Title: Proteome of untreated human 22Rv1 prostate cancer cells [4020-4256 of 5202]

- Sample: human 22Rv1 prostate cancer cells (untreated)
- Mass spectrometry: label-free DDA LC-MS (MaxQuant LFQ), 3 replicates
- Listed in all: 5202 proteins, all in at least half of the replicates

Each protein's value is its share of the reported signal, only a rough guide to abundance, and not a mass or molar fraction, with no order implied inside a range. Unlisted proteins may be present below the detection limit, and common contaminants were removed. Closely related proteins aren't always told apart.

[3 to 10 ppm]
- ABT1
- ACYP1
- AGTRAP
- ALDH2
- APAF1
- ARAP1
- ARHGAP17
- ARHGEF11
- ARMC9
- B3GAT3
- BABAM1
- BAK1
- BLOC1S1
- BPTF
- BUD13
- C1orf122
- CA8
- CACTIN
- CAMSAP2
- CAPN7
- CARMIL1
- CBL
- CCDC25
- CDC42BPA
- CDCP1
- CFAP36
- CGREF1
- CHRAC1
- CIAO2A
- CIP2A
- CLIP2
- CLYBL
- CMC1
- CNTRL
- COA7
- COMMD3
- COX15
- CPNE2
- CPNE7
- CPS1
- CRABP2
- CRTAP
- CTTNBP2NL
- DDX11L8/DDX12P/DDX11
- DDX31
- DEGS1
- DMAC2L
- DNAJB6
- DNM1
- DNTTIP1
- DPF2
- DPH5
- DSN1
- EDEM3
- EFNB2
- EIF4EBP1
- EMC4
- EPB41L2
- ERCC3
- ERCC6
- FAM107B
- FAM110B
- FAM120C
- FAM210A
- FBXO3
- FCF1
- FHIP1A
- FIRRM
- FOXK2
- GALM
- GALNT1
- GGA1
- GNL3L
- GOSR2
- GPRIN1
- GSDMD
- GTF2H1
- HECTD3
- HELLS
- HID1
- HIKESHI
- HIRIP3
- HS2ST1
- HSPE1-MOB4
- INPP4B
- INTS14
- JMJD6
- KCT2
- KDM2A
- KIF22
- LIMS1
- LRATD2
- LYRM4
- MAN1B1
- MAPRE2
- MEST
- METTL14
- MFN1
- MKRN2
- MLPH
- MOSPD2
- MRE11
- MRGBP
- MRM3
- MRPS18C
- MSRB2
- MTCL1
- MTERF3
- MTG1
- MTHFR
- MTIF3
- MTMR2
- MYD88
- MYO9A
- MYO9B
- NBR1
- NCAPH2
- NKTR
- NKX3-1
- NR2C2AP
- NRDE2
- NRF1
- NSD2
- NSMCE1
- OCIAD2
- OSBPL10
- OSBPL9
- P3H2
- PAAF1
- PATZ1
- PCLAF
- PDPK1/PDPK2P
- PGGT1B
- PHF23
- PHKG2
- PIH1D1
- PLCB4
- PLCG1
- PLEKHF1
- PLS1
- PML
- POGLUT1
- POLR1G
- POLR2I
- POLR3F
- POLRMT
- PPIC
- PRIM1
- QPCTL
- RAB17
- RAB1A
- RAB29
- RAB3A
- RABAC1
- RAF1
- RALGPS2
- RBFOX2/RBFOX1/RBFOX3
- RBMXL1
- RBSN
- REXO4
- RINT1
- RIOX1
- RIPOR1
- RNF170
- RPS19BP1
- RPS6KA4
- RSBN1
- RTL8A
- RTN4
- RWDD1
- RWDD4
- SACS
- SCLY
- SCOC
- SDF2
- SENP3
- SH3BP5L
- SHOC2
- SHROOM1
- SLC35E1
- SLC67A1
- SMN1
- SNF8
- SNX8
- SORBS1
- SPAST
- SPEN
- SRCAP
- SREK1
- SRFBP1
- SSU72
- STARD7
- STX16
- SUGP1
- SURF2
- SYVN1
- TAOK2
- TBCK
- TBP/TBPL2
- TFB1M
- TIMM10
- TIMM29
- TMEM106B
- TMEM245
- TMEM87A
- TMX2
- TMX4
- TOMM40L
- TOR2A
- TRADD
- TRAPPC4
- TRIM22
- TRMT11
- TTC28
- TTF2
- TUT1
- TXNDC9
- UBE2G2
- UBE4B
- USE1
- UTP23
- UXT
- VARS2
- VEZT
- VMA22
- VPS41
- VWA5B2
- WASF1
- WDR4
- WDR55
- WDR73
- YIPF5
- ZC2HC1A
- ZC3H7A
- ZC3H7B
- ZNF384
- ZNF800